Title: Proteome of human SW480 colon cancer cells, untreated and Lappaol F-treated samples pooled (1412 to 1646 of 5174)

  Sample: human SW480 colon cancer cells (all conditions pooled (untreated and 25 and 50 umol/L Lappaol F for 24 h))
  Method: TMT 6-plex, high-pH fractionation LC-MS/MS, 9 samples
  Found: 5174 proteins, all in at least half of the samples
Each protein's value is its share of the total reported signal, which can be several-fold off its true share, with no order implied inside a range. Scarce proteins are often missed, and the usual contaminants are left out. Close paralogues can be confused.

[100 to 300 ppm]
Gene	Accession
ABCF2	Q9UG63
ACAP2	Q15057
ACYP1	P07311
ADAM9	Q13443
AFDN	P55196
AIMP2	Q13155
AIP	O00170
AKAP8L	Q9ULX6
AMPD2	Q01433
ANKFY1	Q9P2R3
ANLN	Q9NQW6
APMAP	Q9HDC9
AQR	O60306
ARF5	P84085
ARFIP2	P53365
ARHGEF1	Q92888
ARIH1	Q9Y4X5
ASMTL	O95671
ATP1B1	P05026
ATP1B3	P54709
ATP2B1	P20020
ATP2C1	P98194
ATXN2	Q99700
BANF1	O75531
BCAS2	O75934
BPNT1	O95861
BRAP	Q7Z569
BRD2	P25440
CAPNS1	P04632
CARM1	Q86X55
CBX5	P45973
CCNT1	O60563
CD2AP	Q9Y5K6
CDH1	P12830
CDV3	Q9UKY7
CEP170	Q5SW79
CLPP	Q16740
CLTB	P09497
CLU	P10909
CMPK1	P30085
COG4	Q9H9E3
COMT	P21964
COPZ1	P61923
COX6C	P09669
CPNE1	Q99829
CPSF2	Q9P2I0
CPT2	P23786
CRELD2	Q6UXH1
CSRP1	P21291
CSTF2T	Q9H0L4
CSTF3	Q12996
CUTA	O60888
CYCS	P99999
DCBLD2	Q96PD2
DDX50	Q9BQ39
DECR1	Q16698
DHFR	P00374
DHRS2	Q13268
DHX16	O60231
DHX8	Q14562
DPP9	Q86TI2
DPYSL3	Q14195
DR1	Q01658
DYNC1LI2	O43237
EBNA1BP2	Q99848
ECI2	O75521
EDF1	O60869
EGFR	P00533
EIF2B2	P49770
EIF2D	P41214
EIF4H	Q15056
EMD	P50402
ENAH	Q8N8S7
ESD	P10768
EVPL	Q92817
F11R	Q9Y624
FAM136A	Q96C01
FAM98B	Q52LJ0
FANCI	Q9NVI1
FECH	P22830
GADD45GIP1	Q8TAE8
GALE	Q14376
GALNT2	Q10471
GFM1	Q96RP9
GIPC1	O14908
GNPDA1	P46926
GOPC	Q9HD26
GPKOW	Q92917
GPX1	P07203
GRN	P28799
GTF2F1	P35269
H1-0	P07305
H1-10	Q92522
HELLS	Q9NRZ9
HLTF	Q14527
HMGB3	O15347
HMGN2	P05204
HMOX2	P30519
HNRNPDL	O14979
HPCAL1/HPCA	P37235
HSDL2	Q6YN16
HSP90AB2P	Q58FF8
IDH3B	O43837
IDI1	Q13907
ILF2	Q12905
IPO4	Q8TEX9
IRF2BPL	Q9H1B7
KIF2C	Q99661
KIFBP	Q96EK5
KPNA3	O00505
LARP4	Q71RC2
LGALS3	P17931
LIG1	P18858
LIG3	P49916
LLGL2	Q6P1M3
LMAN1	P49257
LYN	P07948
MAGED2	Q9UNF1
MAGOH/MAGOHB	P61326
MAK16	Q9BXY0
MAP2K2	P36507
MAP4K4	O95819
MARCKSL1	P49006
METTL3	Q86U44
MORC3	Q14149
MPRIP	Q6WCQ1
MRPL1	Q9BYD6
MRPL12	P52815
MRPL47	Q9HD33
MRPL53	Q96EL3
MRPS31	Q92665
MTA1	Q13330
MTOR	P42345
MTPN	P58546
MYO1E	Q12965
NAXE	Q8NCW5
NCK1	P16333
NDUFA5	Q16718
NOA1	Q8NC60
NOL7	Q9UMY1
NOP14	P78316
NUP88	Q99567
NXN	Q6DKJ4
OCIAD1	Q9NX40
OGT	O15294
ORC3	Q9UBD5
P4HA1	P13674
PABPN1	Q86U42
PBK	Q96KB5
PDXDC1	Q6P996
PFN2	P35080
PGM3	O95394
PHF6	Q8IWS0
PHIP	Q8WWQ0
POFUT1	Q9H488
POLR1E	Q9GZS1
POLR1G	O15446
POR	P16435
PPIH	O43447
PPIL1	Q9Y3C6
PRIM2	P49643
PRKACA	P17612
PSMB1	P20618
PSMB3	P49720
PSMB4	P28070
PSMB6	P28072
PSMD9	O00233
PTCD3	Q96EY7
PTPN6	P29350
PWP2	Q15269
PXN	P49023
RAB13	P51153
RAB21	Q9UL25
RAB8A	P61006
RAC1	P63000
RANBP1	P43487
RBM5	P52756
RMDN1	Q96DB5
RNMT	O43148
RPL31	P62899
RPL36	Q9Y3U8
RPS23	P62266
RRP1	P56182
RTF1	Q92541
S100A6	P06703
SEC23B	Q15437
SEC31A	O94979
SEC61B	P60468
SERPINB6	P35237
SET/SETSIP	Q01105
SETD3	Q86TU7
SH3BP1	Q9Y3L3
SHC1	P29353
SHMT1	P34896
SLC12A2	P55011
SLC1A5	Q15758
SMAP	O00193
SMARCC2	Q8TAQ2
SMNDC1	O75940
SNRNP40	Q96DI7
SQOR	Q9Y6N5
SRA1	Q9HD15
SRM	P19623
SRP14	P37108
SRSF3	P84103
STXBP2	Q15833
SYNE2	Q8WXH0
TJP2	Q9UDY2
TPX2	Q9ULW0
TRA2A	Q13595
TRIP10	Q15642
TRIP13	Q15645
TSFM	P43897
TSG101	Q99816
TWF1	Q12792
UACA	Q9BZF9
UBE4A	Q14139
UBQLN4	Q9NRR5
UGP2	Q16851
UTP6	Q9NYH9
VAPB	O95292
VASP	P50552
WDR26	Q9H7D7
WDR43	Q15061
WDR5	P61964
WDR74	Q6RFH5
WDR75	Q8IWA0
WRNIP1	Q96S55
YES1/FYN	P07947
YTHDF3	Q7Z739
ZC3H13	Q5T200
ZFYVE16	Q7Z3T8
ZGPAT	Q8N5A5
ZRANB2	O95218
ZYX	Q15942